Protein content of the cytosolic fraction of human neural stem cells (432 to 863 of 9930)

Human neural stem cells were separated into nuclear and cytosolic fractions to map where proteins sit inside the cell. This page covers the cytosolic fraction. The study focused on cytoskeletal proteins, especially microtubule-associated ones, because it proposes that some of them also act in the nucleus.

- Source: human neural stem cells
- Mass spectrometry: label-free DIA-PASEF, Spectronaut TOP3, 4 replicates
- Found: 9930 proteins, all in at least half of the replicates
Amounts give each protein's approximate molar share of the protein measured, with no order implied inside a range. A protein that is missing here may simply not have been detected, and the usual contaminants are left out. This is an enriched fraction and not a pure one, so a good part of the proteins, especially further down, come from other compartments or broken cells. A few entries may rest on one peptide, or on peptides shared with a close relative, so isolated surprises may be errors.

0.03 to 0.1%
- ACADM (Medium-chain specific acyl-CoA dehydrogenase, mitochondrial) [P11310]
- ACO2 (Aconitate hydratase, mitochondrial) [Q99798]
- ACTG1 (Actin, cytoplasmic 2) [P63261]
- ACTN1 (Alpha-actinin-1) [P12814]
- ACTR1A (Alpha-centractin) [P61163]
- ADD1 (Alpha-adducin) [P35611]
- ADRM1 (Proteasomal ubiquitin receptor ADRM1) [Q16186]
- ADSL (Adenylosuccinate lyase) [P30566]
- AGL (Glycogen debranching enzyme) [P35573]
- AIMP1 (Aminoacyl tRNA synthase complex-interacting multifunctional protein 1) [Q12904]
- AK2 (Adenylate kinase 2, mitochondrial) [P54819]
- AKAP12 (A-kinase anchor protein 12) [Q02952]
- AKR1A1 (Aldo-keto reductase family 1 member A1) [P14550]
- ALDH3A2 (Aldehyde dehydrogenase family 3 member A2) [P51648]
- ALPL (Alkaline phosphatase, tissue-nonspecific isozyme) [P05186]
- ALYREF (THO complex subunit 4) [Q86V81]
- AP2B1 (AP-2 complex subunit beta) [P63010]
- APMAP (Adipocyte plasma membrane-associated protein) [Q9HDC9]
- ARCN1 (Coatomer subunit delta) [P48444]
- ARL3 (ADP-ribosylation factor-like protein 3) [P36405]
- ARPC1A (Actin-related protein 2/3 complex subunit 1A) [Q92747]
- ATN1 (Atrophin-1) [P54259]
- ATP1A1 (Sodium/potassium-transporting ATPase subunit alpha-1) [P05023]
- ATP5ME (ATP synthase F(0) complex subunit e, mitochondrial) [P56385]
- ATP5MF (ATP synthase F(0) complex subunit f, mitochondrial) [P56134]
- ATXN10 (Ataxin-10) [Q9UBB4]
- BAX (Apoptosis regulator BAX) [Q07812]
- BCAP31 (B-cell receptor-associated protein 31) [P51572]
- BTF3L4 (Transcription factor BTF3 homolog 4) [Q96K17]
- CAD (Multifunctional protein CAD) [P27708]
- CAPZA2 (F-actin-capping protein subunit alpha-2) [P47755]
- CCDC71 (Coiled-coil domain-containing protein 71) [Q8IV32]
- CDC37 (Hsp90 co-chaperone Cdc37) [Q16543]
- CDC42 (Cell division control protein 42 homolog) [P60953]
- CIAPIN1 (Anamorsin) [Q6FI81]
- CKAP4 (Cytoskeleton-associated protein 4) [Q07065]
- CLTA (Clathrin light chain A) [P09496]
- CNN2 (Calponin-2) [Q99439]
- CNP (2',3'-cyclic-nucleotide 3'-phosphodiesterase) [P09543]
- COL1A2 (Collagen alpha-2(I) chain) [P08123]
- COLGALT1 (Procollagen galactosyltransferase 1) [Q8NBJ5]
- COPB1 (Coatomer subunit beta) [P53618]
- COTL1 (Coactosin-like protein) [Q14019]
- CRMP1 (Dihydropyrimidinase-related protein 1) [Q14194]
- CSNK2B (Casein kinase II subunit beta) [P67870]
- CTNNA1 (Catenin alpha-1) [P35221]
- CTPS1 (CTP synthase 1) [P17812]
- CTSD (Cathepsin D) [P07339]
- DAD1 (Dolichyl-diphosphooligosaccharide--protein glycosyltransferase subunit DAD1) [P61803]
- DARS1 (Aspartate--tRNA ligase, cytoplasmic) [P14868]
- DCTN2 (Dynactin subunit 2) [Q13561]
- DCTPP1 (dCTP pyrophosphatase 1) [Q9H773]
- DDB1 (DNA damage-binding protein 1) [Q16531]
- DDX1 (ATP-dependent RNA helicase DDX1) [Q92499]
- DDX6 (Probable ATP-dependent RNA helicase DDX6) [P26196]
- DHCR24 (Delta(24)-sterol reductase) [Q15392]
- DHX15 (ATP-dependent RNA helicase DHX15) [O43143]
- DIRAS1 (GTP-binding protein Di-Ras1) [O95057]
- DLAT (Dihydrolipoyllysine-residue acetyltransferase component of pyruvate dehydrogenase complex, mitochondrial) [P10515]
- DNAJA1 (DnaJ homolog subfamily A member 1) [P31689]
- DNAJA2 (DnaJ homolog subfamily A member 2) [O60884]
- DNAJB1 (DnaJ homolog subfamily B member 1) [P25685]
- DPYSL4 (Dihydropyrimidinase-related protein 4) [O14531]
- DYNC1I2 (Cytoplasmic dynein 1 intermediate chain 2) [Q13409]
- DYNC1LI1 (Cytoplasmic dynein 1 light intermediate chain 1) [Q9Y6G9]
- DYNLL1 (Dynein light chain 1, cytoplasmic) [P63167]
- ECHS1 (Enoyl-CoA hydratase, mitochondrial) [P30084]
- ECI1 (Enoyl-CoA delta isomerase 1, mitochondrial) [P42126]
- EEF1A1 (Elongation factor 1-alpha 1) [P68104]
- EEF1A2 (Elongation factor 1-alpha 2) [Q05639]
- EFTUD2 (116 kDa U5 small nuclear ribonucleoprotein component) [Q15029]
- EIF3A (Eukaryotic translation initiation factor 3 subunit A) [Q14152]
- EIF3D (Eukaryotic translation initiation factor 3 subunit D) [O15371]
- EIF3G (Eukaryotic translation initiation factor 3 subunit G) [O75821]
- EIF3H (Eukaryotic translation initiation factor 3 subunit H) [O15372]
- EIF3I (Eukaryotic translation initiation factor 3 subunit I) [Q13347]
- EIF3L (Eukaryotic translation initiation factor 3 subunit L) [Q9Y262]
- EIF4A2 (Eukaryotic initiation factor 4A-II) [Q14240]
- EIF4E (Eukaryotic translation initiation factor 4E) [P06730]
- EIF5A (Eukaryotic translation initiation factor 5A-1) [P63241]
- EIF6 (Eukaryotic translation initiation factor 6) [P56537]
- ELAVL1 (ELAV-like protein 1) [Q15717]
- ELOC (Elongin-C) [Q15369]
- EPB41 (Protein 4.1) [P11171]
- EPB41L2 (Band 4.1-like protein 2) [O43491]
- EPRS1 (Bifunctional glutamate/proline--tRNA ligase) [P07814]
- ERLIN2 (Erlin-2) [O94905]
- ESYT1 (Extended synaptotagmin-1) [Q9BSJ8]
- ETF1 (Eukaryotic peptide chain release factor subunit 1) [P62495]
- EXOSC3 (Exosome complex component RRP40) [Q9NQT5]
- EZR (Ezrin) [P15311]
- FABP5 (Fatty acid-binding protein 5) [Q01469]
- FABP7 (Fatty acid-binding protein, brain) [O15540]
- FADS2 (Acyl-CoA 6-desaturase) [O95864]
- FAU (Ubiquitin-like FUBI-ribosomal protein eS30 fusion protein) [P62861]
- FEN1 (Flap endonuclease 1) [P39748]
- FKBP5 (Peptidyl-prolyl cis-trans isomerase FKBP5) [Q13451]
- FLNC (Filamin-C) [Q14315]
- G6PD (Glucose-6-phosphate 1-dehydrogenase) [P11413]
- GARS1 (Glycine--tRNA ligase) [P41250]
- GGH (Gamma-glutamyl hydrolase) [Q92820]
- GGPS1 (Geranylgeranyl pyrophosphate synthase) [O95749]
- GLDC (Glycine dehydrogenase (decarboxylating), mitochondrial) [P23378]
- GLUD1 (Glutamate dehydrogenase 1, mitochondrial) [P00367]
- GNB1 (Guanine nucleotide-binding protein G(I)/G(S)/G(T) subunit beta-1) [P62873]
- GNB2 (Guanine nucleotide-binding protein G(I)/G(S)/G(T) subunit beta-2) [P62879]
- GNG10 (Guanine nucleotide-binding protein G(I)/G(S)/G(O) subunit gamma-10) [P50151]
- GNS (N-acetylglucosamine-6-sulfatase) [P15586]
- GSR (Glutathione reductase, mitochondrial) [P00390]
- HACD3 (Very-long-chain (3R)-3-hydroxyacyl-CoA dehydratase 3) [Q9P035]
- HADHA (Trifunctional enzyme subunit alpha, mitochondrial) [P40939]
- HADHB (Trifunctional enzyme subunit beta, mitochondrial) [P55084]
- HCFC1 (Host cell factor 1) [P51610]
- HDGF (Hepatoma-derived growth factor) [P51858]
- HDLBP (Vigilin) [Q00341]
- HNRNPA1 (Heterogeneous nuclear ribonucleoprotein A1) [P09651]
- HNRNPA3 (Heterogeneous nuclear ribonucleoprotein A3) [P51991]
- HNRNPF (Heterogeneous nuclear ribonucleoprotein F) [P52597]
- HNRNPL (Heterogeneous nuclear ribonucleoprotein L) [P14866]
- HNRNPR (Heterogeneous nuclear ribonucleoprotein R) [O43390]
- HP1BP3 (Heterochromatin protein 1-binding protein 3) [Q5SSJ5]
- HSD17B10 (3-hydroxyacyl-CoA dehydrogenase type-2) [Q99714]
- HSD17B4 (Peroxisomal multifunctional enzyme type 2) [P51659]
- HSPA2 (Heat shock-related 70 kDa protein 2) [P54652]
- HSPH1 (Heat shock protein 105 kDa) [Q92598]
- HTATSF1 (17S U2 SnRNP complex component HTATSF1) [O43719]
- IMMT (MICOS complex subunit MIC60) [Q16891]
- IMPDH2 (Inosine-5'-monophosphate dehydrogenase 2) [P12268]
- KARS1 (Lysine--tRNA ligase) [Q15046]
- KAT6B (Histone acetyltransferase KAT6B) [Q8WYB5]
- KHSRP (Far upstream element-binding protein 2) [Q92945]
- KPNA2 (Importin subunit alpha-1) [P52292]
- KRT19 (Keratin, type I cytoskeletal 19) [P08727]
- LANCL1 (Glutathione S-transferase LANCL1) [O43813]
- LARP1 (La-related protein 1) [Q6PKG0]
- LARS1 (Leucine--tRNA ligase, cytoplasmic) [Q9P2J5]
- LLGL1 (Lethal(2) giant larvae protein homolog 1) [Q15334]
- LMAN1 (Protein ERGIC-53) [P49257]
- LRP1 (Prolow-density lipoprotein receptor-related protein 1) [Q07954]
- LRPAP1 (Alpha-2-macroglobulin receptor-associated protein) [P30533]
- LRRC40 (Leucine-rich repeat-containing protein 40) [Q9H9A6]
- LRRC47 (Leucine-rich repeat-containing protein 47) [Q8N1G4]
- LSM2 (U6 snRNA-associated Sm-like protein LSm2) [Q9Y333]
- LSM6 (U6 snRNA-associated Sm-like protein LSm6) [P62312]
- LUC7L2 (Putative RNA-binding protein Luc7-like 2) [Q9Y383]
- MAP1B (Microtubule-associated protein 1B) [P46821]
- MAP2 (Microtubule-associated protein 2) [P11137]
- MAP4 (Microtubule-associated protein 4) [P27816]
- MAPK1 (Mitogen-activated protein kinase 1) [P28482]
- MAT2B (Methionine adenosyltransferase 2 subunit beta) [Q9NZL9]
- MCM4 (DNA replication licensing factor MCM4) [P33991]
- MDK (Midkine) [P21741]
- ME2 (NAD-dependent malic enzyme, mitochondrial) [P23368]
- MESD (LRP chaperone MESD) [Q14696]
- MOGS (Mannosyl-oligosaccharide glucosidase) [Q13724]
- MSH2 (DNA mismatch repair protein Msh2) [P43246]
- MSH6 (DNA mismatch repair protein Msh6) [P52701]
- MSI1 (RNA-binding protein Musashi homolog 1) [O43347]
- MT-ATP6 (ATP synthase F(0) complex subunit a) [P00846]
- MYEF2 (Myelin expression factor 2) [Q9P2K5]
- MYH11 (Myosin-11) [P35749]
- MYH14 (Myosin-14) [Q7Z406]
- NAA50 (N-alpha-acetyltransferase 50) [Q9GZZ1]
- NAE1 (NEDD8-activating enzyme E1 regulatory subunit) [Q13564]
- NARS1 (Asparagine--tRNA ligase, cytoplasmic) [O43776]
- NCKAP1 (Nck-associated protein 1) [Q9Y2A7]
- NDUFB11 (NADH dehydrogenase [ubiquinone] 1 beta subcomplex subunit 11, mitochondrial) [Q9NX14]
- NDUFS3 (NADH dehydrogenase [ubiquinone] iron-sulfur protein 3, mitochondrial) [O75489]
- NME1 (Nucleoside diphosphate kinase A) [P15531]
- NONO (Non-POU domain-containing octamer-binding protein) [Q15233]
- NPC2 (NPC intracellular cholesterol transporter 2) [P61916]
- NPM3 (Nucleoplasmin-3) [O75607]
- NSDHL (Sterol-4-alpha-carboxylate 3-dehydrogenase, decarboxylating) [Q15738]
- NSF (Vesicle-fusing ATPase) [P46459]
- NSFL1C (NSFL1 cofactor p47) [Q9UNZ2]
- NUDT5 (ADP-sugar pyrophosphatase) [Q9UKK9]
- NUP93 (Nuclear pore complex protein Nup93) [Q8N1F7]
- NUTF2 (Nuclear transport factor 2) [P61970]
- OTUB1 (Ubiquitin thioesterase OTUB1) [Q96FW1]
- PABPC4 (Polyadenylate-binding protein 4) [Q13310]
- PAIP1 (Polyadenylate-binding protein-interacting protein 1) [Q9H074]
- PALLD (Palladin) [Q8WX93]
- PCMT1 (Protein-L-isoaspartate(D-aspartate) O-methyltransferase) [P22061]
- PDCD4 (Programmed cell death protein 4) [Q53EL6]
- PDHB (Pyruvate dehydrogenase E1 component subunit beta, mitochondrial) [P11177]
- PFAS (Phosphoribosylformylglycinamidine synthase) [O15067]
- PGLS (6-phosphogluconolactonase) [O95336]
- PGM2 (Phosphopentomutase) [Q96G03]
- PHF6 (PHD finger protein 6) [Q8IWS0]
- PPA2 (Inorganic pyrophosphatase 2, mitochondrial) [Q9H2U2]
- PPAT (Amidophosphoribosyltransferase) [Q06203]
- PPP1CA (Serine/threonine-protein phosphatase PP1-alpha catalytic subunit) [P62136]
- PPP2CA (Serine/threonine-protein phosphatase 2A catalytic subunit alpha isoform) [P67775]
- PRMT5 (Protein arginine N-methyltransferase 5) [O14744]
- PRPF8 (Pre-mRNA-processing-splicing factor 8) [Q6P2Q9]
- PRPS1 (Ribose-phosphate pyrophosphokinase 1) [P60891]
- PRRC2C (Protein PRRC2C) [Q9Y520]
- PSAP (Prosaposin) [P07602]
- PSMA5 (Proteasome subunit alpha type-5) [P28066]
- PSMB1 (Proteasome subunit beta type-1) [P20618]
- PSMB2 (Proteasome subunit beta type-2) [P49721]
- PSMB4 (Proteasome subunit beta type-4) [P28070]
- PSMC2 (26S proteasome regulatory subunit 7) [P35998]
- PSMC3 (26S proteasome regulatory subunit 6A) [P17980]
- PSMC4 (26S proteasome regulatory subunit 6B) [P43686]
- PSMC5 (26S proteasome regulatory subunit 8) [P62195]
- PSMD11 (26S proteasome non-ATPase regulatory subunit 11) [O00231]
- PSMD12 (26S proteasome non-ATPase regulatory subunit 12) [O00232]
- PSMD14 (26S proteasome non-ATPase regulatory subunit 14) [O00487]
- PSME1 (Proteasome activator complex subunit 1) [Q06323]
- PUF60 (Poly(U)-binding-splicing factor PUF60) [Q9UHX1]
- PYCR2 (Pyrroline-5-carboxylate reductase 2) [Q96C36]
- PYM1 (Partner of Y14 and mago) [Q9BRP8]
- QARS1 (Glutamine--tRNA ligase) [P47897]
- QKI (KH domain-containing RNA-binding protein QKI) [Q96PU8]
- RAB10 (Ras-related protein Rab-10) [P61026]
- RAB21 (Ras-related protein Rab-21) [Q9UL25]
- RAD23B (UV excision repair protein RAD23 homolog B) [P54727]
- RANBP2 (E3 SUMO-protein ligase RanBP2) [P49792]
- RANBP3 (Ran-binding protein 3) [Q9H6Z4]
- RANBP6 (Ran-binding protein 6) [O60518]
- RANGAP1 (Ran GTPase-activating protein 1) [P46060]
- RAP1A (Ras-related protein Rap-1A) [P62834]
- RARS1 (Arginine--tRNA ligase, cytoplasmic) [P54136]
- RBBP4 (Histone-binding protein RBBP4) [Q09028]
- RBM12 (RNA-binding protein 12) [Q9NTZ6]
- RBX1 (E3 ubiquitin-protein ligase RBX1) [P62877]
- RCC1 (Regulator of chromosome condensation) [P18754]
- RFC4 (Replication factor C subunit 4) [P35249]
- RNH1 (Ribonuclease inhibitor) [P13489]
- RPA1 (Replication protein A 70 kDa DNA-binding subunit) [P27694]
- RPS10 (Small ribosomal subunit protein eS10) [P46783]
- RPS15 (Small ribosomal subunit protein uS19) [P62841]
- RPS27 (Small ribosomal subunit protein eS27) [P42677]
- RPS29 (Small ribosomal subunit protein uS14) [P62273]
- RSL1D1 (Ribosomal L1 domain-containing protein 1) [O76021]
- RTCB (RNA-splicing ligase RtcB homolog) [Q9Y3I0]
- RTN3 (Reticulon-3) [O95197]
- RTRAF (RNA transcription, translation and transport factor protein) [Q9Y224]
- SALL2 (Sal-like protein 2) [Q9Y467]
- SART3 (Spliceosome associated factor 3, U4/U6 recycling protein) [Q15020]
- SCFD1 (Sec1 family domain-containing protein 1) [Q8WVM8]
- SEPTIN11 (Septin-11) [Q9NVA2]
- SF3A2 (Splicing factor 3A subunit 2) [Q15428]
- SF3A3 (Splicing factor 3A subunit 3) [Q12874]
- SF3B1 (Splicing factor 3B subunit 1) [O75533]
- SFXN1 (Sideroflexin-1) [Q9H9B4]
- SLC25A1 (Tricarboxylate transport protein, mitochondrial) [P53007]
- SLC25A13 (Electrogenic aspartate/glutamate antiporter SLC25A13, mitochondrial) [Q9UJS0]
- SLC25A24 (Mitochondrial adenyl nucleotide antiporter SLC25A24) [Q6NUK1]
- SLC2A1 (Solute carrier family 2, facilitated glucose transporter member 1) [P11166]
- SNRNP70 (U1 small nuclear ribonucleoprotein 70 kDa) [P08621]
- SNRPA1 (U2 small nuclear ribonucleoprotein A') [P09661]
- SNRPF (Small nuclear ribonucleoprotein F) [P62306]
- SNU13 (NHP2-like protein 1) [P55769]
- SPTAN1 (Spectrin alpha chain, non-erythrocytic 1) [Q13813]
- SPTBN1 (Spectrin beta chain, non-erythrocytic 1) [Q01082]
- SRI (Sorcin) [P30626]
- SRM (Spermidine synthase) [P19623]
- SRP9 (Signal recognition particle 9 kDa protein) [P49458]
- SRRM2 (Serine/arginine repetitive matrix protein 2) [Q9UQ35]
- SRRT (Serrate RNA effector molecule homolog) [Q9BXP5]
- SSBP1 (Single-stranded DNA-binding protein, mitochondrial) [Q04837]
- STRAP (Serine-threonine kinase receptor-associated protein) [Q9Y3F4]
- SUGT1 (Protein SGT1 homolog) [Q9Y2Z0]
- TBCD (Tubulin-specific chaperone D) [Q9BTW9]
- TCOF1 (Treacle protein) [Q13428]
- TECR (Very-long-chain enoyl-CoA reductase) [Q9NZ01]
- THAP12 (52 kDa repressor of the inhibitor of the protein kinase) [O43422]
- TMEM109 (Voltage-gated monoatomic cation channel TMEM109) [Q9BVC6]
- TOMM22 (Mitochondrial import receptor subunit TOM22 homolog) [Q9NS69]
- TOMM40 (Mitochondrial import receptor subunit TOM40 homolog) [O96008]
- TPD52L2 (Tumor protein D54) [O43399]
- TPR (Nucleoprotein TPR) [P12270]
- TRIM71 (E3 ubiquitin-protein ligase TRIM71) [Q2Q1W2]
- TSN (Translin) [Q15631]
- TTN (Titin) [Q8WZ42]
- TUBAL3 (Tubulin alpha chain-like 3) [A6NHL2]
- TXN (Thioredoxin) [P10599]
- TXNDC5 (Thioredoxin domain-containing protein 5) [Q8NBS9]
- TXNL1 (Thioredoxin-like protein 1) [O43396]
- TXNRD1 (Thioredoxin reductase 1, cytoplasmic) [Q16881]
- U2AF2 (Splicing factor U2AF 65 kDa subunit) [P26368]
- U2SURP (U2 snRNP-associated SURP motif-containing protein) [O15042]
- UBE2C (Ubiquitin-conjugating enzyme E2 C) [O00762]
- UBE2K (Ubiquitin-conjugating enzyme E2 K) [P61086]
- UBE2M (NEDD8-conjugating enzyme Ubc12) [P61081]
- UGGT1 (UDP-glucose:glycoprotein glucosyltransferase 1) [Q9NYU2]
- UGP2 (UTP--glucose-1-phosphate uridylyltransferase) [Q16851]
- UQCRC1 (Cytochrome b-c1 complex subunit 1, mitochondrial) [P31930]
- USP10 (Ubiquitin carboxyl-terminal hydrolase 10) [Q14694]
- VAT1 (Synaptic vesicle membrane protein VAT-1 homolog) [Q99536]
- VPS35 (Vacuolar protein sorting-associated protein 35) [Q96QK1]
- WDR11 (WD repeat-containing protein 11) [Q9BZH6]
- XPO1 (Exportin-1) [O14980]
- XRN2 (5'-3' exoribonuclease 2) [Q9H0D6]
- YARS1 (Tyrosine--tRNA ligase, cytoplasmic) [P54577]
- ZNF207 (BUB3-interacting and GLEBS motif-containing protein ZNF207) [O43670]

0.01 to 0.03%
- ABCF1 (ATP-binding cassette sub-family F member 1) [Q8NE71]
- ACP1 (Low molecular weight phosphotyrosine protein phosphatase) [P24666]
- ACSL4 (Long-chain-fatty-acid--CoA ligase 4) [O60488]
- AP1G1 (AP-1 complex subunit gamma-1) [O43747]
- AP2A1 (AP-2 complex subunit alpha-1) [O95782]
- AP2M1 (AP-2 complex subunit mu) [Q96CW1]
- ARL6IP1 (ADP-ribosylation factor-like protein 6-interacting protein 1) [Q15041]
- ATP5PD (ATP synthase peripheral stalk subunit d, mitochondrial) [O75947]
- ATXN2L (Ataxin-2-like protein) [Q8WWM7]
- BBS9 (Protein PTHB1) [Q3SYG4]
- BZW2 (eIF5-mimic protein 1) [Q9Y6E2]
- CAP2 (Adenylyl cyclase-associated protein 2) [P40123]
- CHCHD3 (MICOS complex subunit MIC19) [Q9NX63]
- CHMP4B (Charged multivesicular body protein 4b) [Q9H444]
- CNIH4 (Protein cornichon homolog 4) [Q9P003]
- COPS2 (COP9 signalosome complex subunit 2) [P61201]
- COX4I1 (Cytochrome c oxidase subunit 4 isoform 1, mitochondrial) [P13073]
- CPSF6 (Cleavage and polyadenylation specificity factor subunit 6) [Q16630]
- CSDE1 (Cold shock domain-containing protein E1) [O75534]
- CTNNB1 (Catenin beta-1) [P35222]
- CTSC (Dipeptidyl peptidase 1) [P53634]
- DDX21 (Nucleolar RNA helicase 2) [Q9NR30]
- DDX39B (Spliceosome RNA helicase DDX39B) [Q13838]
- DDX46 (Probable ATP-dependent RNA helicase DDX46) [Q7L014]
- DES (Desmin) [P17661]
- DIABLO (Diablo IAP-binding mitochondrial protein) [Q9NR28]
- DLD (Dihydrolipoyl dehydrogenase, mitochondrial) [P09622]
- DNAJC7 (DnaJ homolog subfamily C member 7) [Q99615]
- DRG1 (Developmentally-regulated GTP-binding protein 1) [Q9Y295]
- EIF3K (Eukaryotic translation initiation factor 3 subunit K) [Q9UBQ5]
- EIF4A3 (Eukaryotic initiation factor 4A-III) [P38919]
- ETFA (Electron transfer flavoprotein subunit alpha, mitochondrial) [P13804]
- EXOSC4 (Exosome complex component RRP41) [Q9NPD3]
- EXOSC8 (Exosome complex component RRP43) [Q96B26]
- FAM184B (Protein FAM184B) [Q9ULE4]
- FARSA (Phenylalanine--tRNA ligase alpha subunit) [Q9Y285]
- FARSB (Phenylalanine--tRNA ligase beta subunit) [Q9NSD9]
- FBL (rRNA 2'-O-methyltransferase fibrillarin) [P22087]
- FKBP2 (Peptidyl-prolyl cis-trans isomerase FKBP2) [P26885]
- FUS (RNA-binding protein FUS) [P35637]
- GFPT1 (Glutamine--fructose-6-phosphate aminotransferase [isomerizing] 1) [Q06210]
- GGCT (Gamma-glutamylcyclotransferase) [O75223]
- GLG1 (Golgi apparatus protein 1) [Q92896]
- GNAI3 (Guanine nucleotide-binding protein G(i) subunit alpha-3) [P08754]
- GNG5 (Guanine nucleotide-binding protein G(I)/G(S)/G(O) subunit gamma-5) [P63218]
- GNPDA1 (Glucosamine-6-phosphate deaminase 1) [P46926]
- GPD2 (Glycerol-3-phosphate dehydrogenase, mitochondrial) [P43304]
- GPX1 (Glutathione peroxidase 1) [P07203]
- GRHPR (Glyoxylate reductase/hydroxypyruvate reductase) [Q9UBQ7]
- GSPT1 (Eukaryotic peptide chain release factor GTP-binding subunit ERF3A) [P15170]
- GSTO1 (Glutathione S-transferase omega-1) [P78417]
- GTPBP1 (GTP-binding protein 1) [O00178]
- H1-3 (Histone H1.3) [P16402]
- HARS1 (Histidine--tRNA ligase, cytoplasmic) [P12081]
- HSP90AB2P (Putative heat shock protein HSP 90-beta 2) [Q58FF8]
- HUWE1 (E3 ubiquitin-protein ligase HUWE1) [Q7Z6Z7]
- IMPA1 (Inositol monophosphatase 1) [P29218]
- IPO4 (Importin-4) [Q8TEX9]
- IQGAP1 (Ras GTPase-activating-like protein IQGAP1) [P46940]
- ITGB1 (Integrin beta-1) [P05556]
- KIF5B (Kinesin-1 heavy chain) [P33176]
- LAMP1 (Lysosome-associated membrane glycoprotein 1) [P11279]
- LIN28B (Protein lin-28 homolog B) [Q6ZN17]
- LMAN2 (Vesicular integral-membrane protein VIP36) [Q12907]
- LYPLA1 (Acyl-protein thioesterase 1) [O75608]
- MAD1L1 (Mitotic spindle assembly checkpoint protein MAD1) [Q9Y6D9]
- MAP2K6 (Dual specificity mitogen-activated protein kinase kinase 6) [P52564]
- MTREX (Exosome RNA helicase MTR4) [P42285]
- MYG1 (MYG1 exonuclease) [Q9HB07]
- NAMPT (Nicotinamide phosphoribosyltransferase) [P43490]
- NAPA (Alpha-soluble NSF attachment protein) [P54920]
- NCAPD2 (Condensin complex subunit 1) [Q15021]
- NME2 (Nucleoside diphosphate kinase B) [P22392]
- NUDT21 (Cleavage and polyadenylation specificity factor subunit 5) [O43809]
- NUMA1 (Nuclear mitotic apparatus protein 1) [Q14980]
- NXN (Nucleoredoxin) [Q6DKJ4]
- PAK2 (Serine/threonine-protein kinase PAK 2) [Q13177]
- PAPSS1 (Bifunctional 3'-phosphoadenosine 5'-phosphosulfate synthase 1) [O43252]
- PDCD6IP (Programmed cell death 6-interacting protein) [Q8WUM4]
- PGP (Glycerol-3-phosphate phosphatase) [A6NDG6]
- PMPCA (Mitochondrial-processing peptidase subunit alpha) [Q10713]
- PMPCB (Mitochondrial-processing peptidase subunit beta) [O75439]
- POFUT1 (GDP-fucose protein O-fucosyltransferase 1) [Q9H488]
- PPIL1 (Peptidyl-prolyl cis-trans isomerase-like 1) [Q9Y3C6]
- PPME1 (Protein phosphatase methylesterase 1) [Q9Y570]
- PRDX5 (Peroxiredoxin-5, mitochondrial) [P30044]
- PRXL2A (Peroxiredoxin-like 2A) [Q9BRX8]
- PSMD6 (26S proteasome non-ATPase regulatory subunit 6) [Q15008]
- PTK7 (Inactive tyrosine-protein kinase 7) [Q13308]
- RAB18 (Ras-related protein Rab-18) [Q9NP72]
- RAB5C (Ras-related protein Rab-5C) [P51148]
- RAB7A (Ras-related protein Rab-7a) [P51149]
- RBBP7 (Histone-binding protein RBBP7) [Q16576]
- RBM14 (RNA-binding protein 14) [Q96PK6]
- RBM8A (RNA-binding protein 8A) [Q9Y5S9]
- RBMX (RNA-binding motif protein, X chromosome) [P38159]
- RECQL5 (ATP-dependent DNA helicase Q5) [O94762]
- RFC2 (Replication factor C subunit 2) [P35250]
- RIC1 (Guanine nucleotide exchange factor subunit RIC1) [Q4ADV7]
- RPL37A (Large ribosomal subunit protein eL43) [P61513]
- RPLP1 (Large ribosomal subunit protein P1) [P05386]
- RRM2 (Ribonucleoside-diphosphate reductase subunit M2) [P31350]
- SAR1A (Small COPII coat GTPase SAR1A) [Q9NR31]
- SCD (Stearoyl-CoA desaturase) [O00767]
- SCRN1 (Secernin-1) [Q12765]
- SEC24C (Protein transport protein Sec24C) [P53992]
- SEPHS1 (Selenide, water dikinase 1) [P49903]
- SLIRP (SRA stem-loop-interacting RNA-binding protein, mitochondrial) [Q9GZT3]
- SMC4 (Structural maintenance of chromosomes protein 4) [Q9NTJ3]
- SMS (Spermine synthase) [P52788]
- SNX4 (Sorting nexin-4) [O95219]
- SPCS1 (Signal peptidase complex subunit 1) [Q9Y6A9]
- SRP68 (Signal recognition particle subunit SRP68) [Q9UHB9]
- SURF4 (Surfeit locus protein 4) [O15260]
- TAGLN2 (Transgelin-2) [P37802]
- TARDBP (TAR DNA-binding protein 43) [Q13148]
- TARS1 (Threonine--tRNA ligase 1, cytoplasmic) [P26639]
- TFRC (Transferrin receptor protein 1) [P02786]
- THUMPD1 (THUMP domain-containing protein 1) [Q9NXG2]
- TLN1 (Talin-1) [Q9Y490]
- TPP2 (Tripeptidyl-peptidase 2) [P29144]
- TTI2 (TELO2-interacting protein 2) [Q6NXR4]
- UBA6 (Ubiquitin-like modifier-activating enzyme 6) [A0AVT1]
- UBE2I (SUMO-conjugating enzyme UBC9) [P63279]
- UBXN1 (UBX domain-containing protein 1) [Q04323]
- UFD1 (Ubiquitin recognition factor in ER-associated degradation protein 1) [Q92890]
- USP14 (Ubiquitin carboxyl-terminal hydrolase 14) [P54578]
- VAPB (Vesicle-associated membrane protein-associated protein B/C) [O95292]
- VARS1 (Valine--tRNA ligase) [P26640]
- VBP1 (Prefoldin subunit 3) [P61758]
- VTA1 (Vacuolar protein sorting-associated protein VTA1 homolog) [Q9NP79]
- WDR77 (Methylosome protein WDR77) [Q9BQA1]
- YBX3 (Y-box-binding protein 3) [P16989]
- ZYX (Zyxin) [Q15942]